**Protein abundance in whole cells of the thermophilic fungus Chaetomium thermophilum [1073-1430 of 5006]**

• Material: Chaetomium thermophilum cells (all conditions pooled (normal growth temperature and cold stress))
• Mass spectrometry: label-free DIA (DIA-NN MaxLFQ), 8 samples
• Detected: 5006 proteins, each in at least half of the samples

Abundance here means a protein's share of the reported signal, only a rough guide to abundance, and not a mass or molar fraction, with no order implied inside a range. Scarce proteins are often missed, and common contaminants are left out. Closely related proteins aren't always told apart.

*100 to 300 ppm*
gene_name	description
ADK2	GTP:AMP phosphotransferase, mitochondrial
cprA	NADPH--cytochrome P450 reductase
CTHT_0000130	Putative rab guanyl-nucleotide exchange factor
CTHT_0000880	Uncharacterized protein
CTHT_0000890	Small-subunit processome Utp12 domain-containing protein
CTHT_0001170	III C-methyltransferase-like protein
CTHT_0001200	COP9 signalosome complex subunit 2
CTHT_0001850	ATP dependent RNA helicase (Dob1)-like protein
CTHT_0002140	Uncharacterized protein
CTHT_0002160	Nifu-like protein
CTHT_0002220	peptidyl-tRNA hydrolase
CTHT_0002250	Putative RNA splicing factor
CTHT_0002510	PITH domain-containing protein
CTHT_0002560	Cyclin dependent-like protein
CTHT_0002960	DNA-directed RNA polymerase subunit
CTHT_0003230	26S proteasome regulatory subunit-like protein
CTHT_0003340	Uncharacterized protein
CTHT_0003490	Cellular morphogenesis protein
CTHT_0003730	Proteasome subunit beta
CTHT_0004820	Brix domain-containing protein
CTHT_0005440	Mitochondrial carnitine acetyltransferase-like protein
CTHT_0005530	Methyltransferase type 11 domain-containing protein
CTHT_0005540	Actin-related protein 2/3 complex subunit 5
CTHT_0006320	Mitochondrial zinc maintenance protein 1, mitochondrial
CTHT_0007250	DNA-directed RNA polymerase III subunit RPC3
CTHT_0007390	Pyridoxal phosphate homeostasis protein
CTHT_0007400	Uncharacterized protein
CTHT_0007640	Histone H2A
CTHT_0008040	RBR-type E3 ubiquitin transferase
CTHT_0008190	NONE-like protein
CTHT_0008550	Uncharacterized protein
CTHT_0008900	Putative proteasome regulatory protein
CTHT_0009530	Sterol-4-alpha-carboxylate 3-dehydrogenase ERG26, decarboxylating
CTHT_0009920	Putative bhlh/zip transcription factor
CTHT_0010050	Putative RNA splicing factor
CTHT_0010180	Protein phosphatase PP2A regulatory subunit B
CTHT_0010220	Uncharacterized protein
CTHT_0010540	NAD(P)H-hydrate epimerase
CTHT_0010930	Glycine cleavage system P protein
CTHT_0010970	Spermatogenesis-associated protein 20-like TRX domain-containing protein
CTHT_0011670	Sm domain-containing protein
CTHT_0012830	Vacuolar ATP synthase subunit e-like protein
CTHT_0013540	Uncharacterized protein
CTHT_0013570	Putative RNA-binding protein
CTHT_0014040	O-methyltransferase C-terminal domain-containing protein
CTHT_0014120	RNA binding protein
CTHT_0014210	Cytochrome c oxidase-like protein
CTHT_0014260	BTB/POZ domain-containing protein
CTHT_0014600	Putative cell fusion protein
CTHT_0015230	Heat shock protein 70-like protein
CTHT_0015240	Putative calcium ion binding protein
CTHT_0015700	hydroxymethylglutaryl-CoA lyase
CTHT_0015730	LsmAD domain-containing protein
CTHT_0015980	1,3-beta-glucanosyltransferase
CTHT_0016490	26S proteasome regulatory subunit-like protein
CTHT_0016900	U3 small nucleolar RNA-associated protein 22
CTHT_0017520	Redoxin domain-containing protein
CTHT_0017750	2-(3-amino-3-carboxypropyl)histidine synthase subunit 2
CTHT_0017780	chitinase
CTHT_0017790	Carbonic anhydrase
CTHT_0018760	MYND-type domain-containing protein
CTHT_0020030	Uncharacterized protein
CTHT_0020120	Vps41 beta-propeller domain-containing protein
CTHT_0020330	TOG domain-containing protein
CTHT_0020680	FAD-dependent oxidoreductase 2 FAD-binding domain-containing protein
CTHT_0022910	Putative sister chromatid cohesion protein
CTHT_0023720	Phosphoinositide phospholipase C
CTHT_0023750	L-type lectin-like domain-containing protein
CTHT_0024230	aldehyde dehydrogenase (NAD(+))
CTHT_0024240	Guanine nucleotide-exchange factor SEC12
CTHT_0024350	NADH-ubiquinone oxidoreductase B15 subunit
CTHT_0024900	non-specific serine/threonine protein kinase
CTHT_0025710	E3 ubiquitin protein ligase
CTHT_0025770	4-aminobutyrate aminotransferase
CTHT_0026210	TATA-binding protein-associated factor mot1
CTHT_0026440	Carboxypeptidase
CTHT_0026710	uracil phosphoribosyltransferase
CTHT_0027090	Transcriptional regulatory protein
CTHT_0027610	RNA splicing factor PRP9-like protein
CTHT_0027860	V-type proton ATPase catalytic subunit A
CTHT_0028320	Protein YOP1
CTHT_0028470	Putative asparagine-rich protein
CTHT_0028490	Histone-binding protein RBBP4-like N-terminal domain-containing protein
CTHT_0028520	High-temperature-induced dauer-formation protein
CTHT_0028590	Ras-associating domain-containing protein
CTHT_0028660	Putative GTP-binding protein
CTHT_0028750	DNA polymerase
CTHT_0028910	Large ribosomal subunit protein uL4m
CTHT_0029490	Helicase-like protein
CTHT_0029590	Spindle pole body component
CTHT_0029770	Thiosulfate sulfurtransferase-like protein
CTHT_0030470	Dolichol-phosphate mannosyltransferase subunit 1
CTHT_0030650	Bms1-type G domain-containing protein
CTHT_0031080	Phosphomevalonate kinase
CTHT_0031090	aldehyde dehydrogenase (NAD(+))
CTHT_0032280	Ribose-phosphate pyrophosphokinase 1
CTHT_0032830	Aromatic-L-amino-acid decarboxylase-like protein
CTHT_0033130	DUF1014-domain-containing protein
CTHT_0033190	Uncharacterized protein
CTHT_0033610	TOG domain-containing protein
CTHT_0033810	Phosphatidylethanolamine N-methyltransferase
CTHT_0033830	NEDD8-activating enzyme E1 regulatory subunit
CTHT_0034180	NADPH:adrenodoxin oxidoreductase, mitochondrial
CTHT_0034620	Mitochondrial import receptor subunit TOM20
CTHT_0034790	Ribosomal protein
CTHT_0034800	Anthranilate phosphoribosyltransferase-like protein
CTHT_0034930	3-hydroxyacyl-CoA dehydrogenase-like protein
CTHT_0034970	non-specific serine/threonine protein kinase
CTHT_0035800	Uncharacterized protein
CTHT_0036620	Putative suppressor of profilin protein
CTHT_0036770	Putative phosphoinositide binding protein
CTHT_0036950	AP-3 complex subunit beta-like protein
CTHT_0037220	E3 ubiquitin-protein ligase listerin
CTHT_0037520	U3 small nucleolar ribonucleoprotein protein lcp5-like protein
CTHT_0037770	Putative myosin I binding protein
CTHT_0037900	Putative chromatin structure remodeling complex protein
CTHT_0038100	Uncharacterized protein
CTHT_0039030	Putative GATA zinc finger protein
CTHT_0039100	UDENN domain-containing protein
CTHT_0039280	Pro-apoptotic serine protease NMA111
CTHT_0039690	Aminoglycoside phosphotransferase domain-containing protein
CTHT_0040080	RING-type E3 ubiquitin transferase
CTHT_0040440	Putative transcription factor
CTHT_0040930	ATP-dependent RNA helicase-like protein
CTHT_0041240	Glycerol-3-phosphate O-acyltransferase-like protein
CTHT_0041290	RNA helicase
CTHT_0041380	Riboflavin kinase
CTHT_0041720	Endosomal peripheral membrane protein
CTHT_0042070	NADP-dependent oxidoreductase domain-containing protein
CTHT_0042300	Class E vacuolar protein-sorting machinery protein HSE1
CTHT_0042360	Serine/threonine-protein phosphatase 2A activator
CTHT_0042520	Protein BFR2
CTHT_0043150	2-dehydropantoate 2-reductase
CTHT_0043200	Lactoylglutathione lyase
CTHT_0043390	General negative regulator of transcription subunit 4
CTHT_0043460	Large ribosomal subunit protein uL6m
CTHT_0043540	HECT-type E3 ubiquitin transferase
CTHT_0043900	3,4-dihydroxy-2-butanone 4-phosphate synthase
CTHT_0044010	26S proteasome regulatory subunit-like protein
CTHT_0044620	Mitochondrial import inner membrane translocase subunit TIM16
CTHT_0044990	Large ribosomal subunit protein mL50
CTHT_0045530	V-type proton ATPase subunit G
CTHT_0046010	Tubulin gamma chain
CTHT_0046070	Putative actin cortical patch component protein
CTHT_0046300	GPI anchored serine-threonine rich protein
CTHT_0046450	Putative ABC1 family protein
CTHT_0046530	Putative ATP-binding cassette (ABC) transporter protein
CTHT_0046660	N-acetyltransferase domain-containing protein
CTHT_0047550	Putative 2 iron, 2 sulfur cluster binding protein
CTHT_0047810	J domain-containing protein
CTHT_0048260	cystathionine gamma-synthase
CTHT_0048300	H/ACA ribonucleoprotein complex subunit
CTHT_0049020	Chitin synthase-like protein
CTHT_0049100	rRNA adenine N(6)-methyltransferase
CTHT_0049680	Trehalose-6-phosphate synthase-like protein
CTHT_0050020	Altered inheritance of mitochondria protein 24, mitochondrial
CTHT_0050400	Ca3427-like PBP 2 domain-containing protein
CTHT_0050500	Large ribosomal subunit protein bL27m
CTHT_0051060	Pre-mRNA splicing factor prp1-like protein
CTHT_0051170	Putative phosphoinositide binding protein
CTHT_0051640	Ras-like protein
CTHT_0052430	GAF domain-containing protein
CTHT_0052600	Uncharacterized protein
CTHT_0053140	Uridine nucleosidase-like protein
CTHT_0053450	F-actin-capping protein subunit beta
CTHT_0053480	Uncharacterized protein
CTHT_0053670	Uncharacterized protein
CTHT_0054330	Uncharacterized protein
CTHT_0054820	Phosphoribosylaminoimidazole carboxylase
CTHT_0055020	Actin-related protein 4
CTHT_0055630	PLC-like phosphodiesterase
CTHT_0055970	Presequence translocated-associated motor subunit PAM17
CTHT_0056400	E3 ubiquitin-protein ligase
CTHT_0056620	Conserved oligomeric Golgi complex subunit 4
CTHT_0056910	Protein CSN12 homolog
CTHT_0056940	Protein phosphatase 1 regulatory subunit 7
CTHT_0057140	Coatomer subunit zeta
CTHT_0057450	Ubiquitin-like protein
CTHT_0057510	RNA polymerase II-like protein
CTHT_0057550	Uncharacterized protein
CTHT_0057900	Pru domain-containing protein
CTHT_0058280	DNA-directed RNA polymerases I, II, and III subunit RPABC5
CTHT_0058450	Eukaryotic translation initiation factor 4E-like protein
CTHT_0058480	DNA-directed RNA polymerase subunit
CTHT_0058520	Cyclin-dependent kinases regulatory subunit
CTHT_0058930	CENP-V/GFA domain-containing protein
CTHT_0059960	Uncharacterized protein
CTHT_0060050	Uncharacterized protein
CTHT_0060810	Aspartyl-tRNA synthetase-like protein
CTHT_0061820	CTLH domain-containing protein
CTHT_0062090	Mitochondrial ribosomal protein l7-like protein
CTHT_0062100	CP-type G domain-containing protein
CTHT_0062190	RRM domain-containing protein
CTHT_0062300	Uncharacterized protein
CTHT_0062430	Trehalase
CTHT_0062520	Peptidase M1 leukotriene A4 hydrolase/aminopeptidase C-terminal domain-containing protein
CTHT_0062730	Interferon-related developmental regulator N-terminal domain-containing protein
CTHT_0063420	Prohibitin
CTHT_0063440	Mitochondrial import inner membrane translocase subunit TIM50
CTHT_0064920	Mitochondrial intermembrane space import and assembly protein 40
CTHT_0065050	Ribosomal RNA-processing protein
CTHT_0065260	Small nuclear ribonucleoprotein Sm D3
CTHT_0065710	J domain-containing protein
CTHT_0065960	Uncharacterized protein
CTHT_0066070	hydroxyacylglutathione hydrolase
CTHT_0066940	Delta(24(24(1)))-sterol reductase
CTHT_0067660	Protein transport protein sec16
CTHT_0067810	Clathrin light chain
CTHT_0068960	TauD/TfdA-like domain-containing protein
CTHT_0069140	UBX domain-containing protein
CTHT_0069610	Uncharacterized protein
CTHT_0069670	WD40 repeat-containing protein
CTHT_0069730	RNA polymerase I-like protein
CTHT_0069940	RNA recognition motif-containing protein
CTHT_0069960	Cell division control protein 42-like protein
CTHT_0070070	Peptidyl-prolyl cis-trans isomerase
CTHT_0070340	FACT complex subunit POB3
CTHT_0070620	Vacuolar protein sorting-associated protein 21-like protein
CTHT_0071320	Vacuolar-sorting protein SNF8
CTHT_0071330	Uncharacterized protein
CTHT_0071360	Hmp-phosphate kinase (HMP-P kinase)-like protein
CTHT_0071450	sphingolipid C(9)-methyltransferase
CTHT_0071530	Pre-mRNA-splicing factor
CTHT_0072310	NmrA-like domain-containing protein
CTHT_0072720	Putative ribosome assembly protein
CTHT_0072980	Sm protein B
CTHT_0073660	PhoD-like phosphatase domain-containing protein
CTHT_0073700	Isoleucine--tRNA ligase, mitochondrial
CTHT_0073820	MICOS complex subunit MIC60
CTHT_0073930	Uncharacterized protein
CTHT_0074110	Nudix hydrolase domain-containing protein
CTHT_0074470	Maintenance of telomere capping protein 1
cyn1	Cyanate hydratase
DBP2	ATP-dependent RNA helicase DBP2
MDE1	Methylthioribulose-1-phosphate dehydratase
MGM1	Dynamin-like GTPase MGM1, mitochondrial
MLP1	Protein MLP1 homolog
MRI1	Methylthioribose-1-phosphate isomerase
NAT10	RNA cytidine acetyltransferase
NIC96	Nucleoporin NIC96
NUP188	Nucleoporin NUP188
PSD2	Phosphatidylserine decarboxylase proenzyme 2

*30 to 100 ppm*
gene	protein_name
CTHT_0000280	Uncharacterized protein
CTHT_0001110	DnaJ homologue subfamily C member 28 conserved domain-containing protein
CTHT_0001150	Pyridoxamine 5'-phosphate oxidase-like protein
CTHT_0001930	Putative integral membrane protein
CTHT_0002090	Pumilio domain-containing protein
CTHT_0002840	Peroxisomal ATPase PEX1
CTHT_0002860	Uncharacterized protein
CTHT_0002900	RNA polymerase II assembly factor Rtp1 C-terminal domain-containing protein
CTHT_0003560	Transcriptional activator HAP2
CTHT_0003660	Putative Co-chaperone protein
CTHT_0003820	Uncharacterized protein
CTHT_0004050	Putative ubiquitin binding protein
CTHT_0004390	Methyltransferase-like protein
CTHT_0005760	Sm protein F
CTHT_0005780	RNA helicase
CTHT_0006460	Prefoldin subunit 4
CTHT_0006950	Ceramide very long chain fatty acid hydroxylase
CTHT_0008180	Protein EFR3
CTHT_0009270	DNA-directed RNA polymerase subunit
CTHT_0009470	RNA helicase
CTHT_0012220	phosphoserine phosphatase
CTHT_0012330	NCT transcriptional regulatory complex subunit B
CTHT_0012620	Chitin biosynthesis protein
CTHT_0013050	GTPase rac-like protein
CTHT_0014790	Lipoyl synthase, mitochondrial
CTHT_0016600	tRNA (guanine(9)-N1)-methyltransferase
CTHT_0016620	ubiquitinyl hydrolase 1
CTHT_0016910	Superkiller protein 3
CTHT_0017550	Putative phosphatidylinositol transporter protein
CTHT_0018070	Glycylpeptide N-tetradecanoyltransferase
CTHT_0018510	Nucleolar protein 56
CTHT_0018720	Tyrosinase copper-binding domain-containing protein
CTHT_0019590	Fatty acid hydroxylase domain-containing protein
CTHT_0019620	Uncharacterized protein
CTHT_0021520	tRNA pseudouridine synthase 1
CTHT_0021640	Uncharacterized protein
CTHT_0022370	Putative ADP-ribosylation factor
CTHT_0022920	Uncharacterized protein
CTHT_0022940	MICOS complex subunit MIC10
CTHT_0024040	Thiamine biosynthetic bifunctional enzyme-like protein
CTHT_0025920	Uncharacterized protein
CTHT_0026130	Large ribosomal subunit protein mL46
CTHT_0026200	Structural maintenance of chromosomes protein
CTHT_0027570	Bys1 family protein
CTHT_0028060	Adenylate kinase isoenzyme 6 homolog
CTHT_0028070	Putative myosin MYO2 protein
CTHT_0028430	Glycogen [starch] synthase
CTHT_0028810	Signal recognition particle subunit SRP72
CTHT_0030610	Translation initiation factor eIF-2B alpha subunit-like protein
CTHT_0032080	Oxidoreductase-like protein
CTHT_0032460	Large ribosomal subunit protein mL44
CTHT_0033870	Uncharacterized protein
CTHT_0034110	DNA replication licensing factor MCM3
CTHT_0034320	Kinesin-like protein
CTHT_0034460	Carbamoyl phosphate synthase arginine-specific small chain
CTHT_0034510	Protein BCP1
CTHT_0035130	non-specific serine/threonine protein kinase
CTHT_0035920	Uncharacterized protein
CTHT_0036870	Putative rho guanyl-nucleotide exchange factor
CTHT_0036900	Putative transcription factor
CTHT_0039700	Microbial-type PARG catalytic domain-containing protein
CTHT_0041430	F-actin-capping protein subunit alpha
CTHT_0041850	Putative ADP-ribosylation factor
CTHT_0042470	acetyl-CoA C-acyltransferase
CTHT_0044240	Cytoplasmic 60S subunit biogenesis factor REI1 homolog
CTHT_0044420	Casein kinase II subunit beta
CTHT_0046020	NADH-ubiquinone oxidoreductase-like protein
CTHT_0046210	mRNA stability protein
CTHT_0047410	Ubiquitin carboxyl-terminal hydrolase
CTHT_0048470	Mitogen-activated protein kinase
CTHT_0048910	CBS domain-containing protein
CTHT_0049470	Metallo-beta-lactamase domain-containing protein
CTHT_0049510	Dehydrogenase FUB6
CTHT_0050470	Thymidylate kinase
CTHT_0051160	RNA polymerase II transcriptional coactivator-like protein
CTHT_0051420	Dienelactone hydrolase domain-containing protein
CTHT_0051760	Replication protein A subunit
CTHT_0051870	GOLD domain-containing protein
CTHT_0052110	Endo-1,3(4)-beta-glucanase-like protein
CTHT_0052210	Uncharacterized protein
CTHT_0052740	Riboflavin synthase
CTHT_0053420	Cystathionine beta-synthase-like protein
CTHT_0054040	Actin-related protein 2/3 complex subunit
CTHT_0054350	Uridylate kinase
CTHT_0055840	Uncharacterized protein
CTHT_0058300	Fe2OG dioxygenase domain-containing protein
CTHT_0058630	Ubiquitin-like protein
CTHT_0059350	V-type proton ATPase subunit C
CTHT_0059790	N(6)-L-threonylcarbamoyladenine synthase
CTHT_0059890	Uncharacterized protein
CTHT_0059910	DNA replication regulator Sld3 C-terminal domain-containing protein
CTHT_0063590	ubiquitinyl hydrolase 1
CTHT_0064100	Transcription factor BYE1
CTHT_0064840	N-acetyltransferase-like protein
CTHT_0064960	alpha-glucosidase
CTHT_0066680	tRNA-guanine(15) transglycosylase-like domain-containing protein
CTHT_0066770	M protein repeat protein
CTHT_0067490	Putative sorbitol utilization protein
CTHT_0068990	GST N-terminal domain-containing protein
CTHT_0069470	Endonuclease
CTHT_0069900	Uncharacterized protein
CTHT_0070140	J domain-containing protein
CTHT_0071250	Putative pre-mRNA splicing factor
CTHT_0073050	Putative ER to golgi transport protein
CTHT_0073280	RRM domain-containing protein
CTHT_0073810	GTP-binding protein ypt5
CTHT_0074250	Non-homologous end-joining factor 1
CTHT_m000390	Cytochrome b
HT_0033460	Symportin 1
NSP1	Nucleoporin NSP1
NUP152	Nucleoporin NUP152
NUP170	Nucleoporin NUP170
NUP56	Nucleoporin NUP56
NUP84	Nucleoporin NUP84
SEY1	GB1/RHD3-type G domain-containing protein
TRM5	tRNA (guanine(37)-N1)-methyltransferase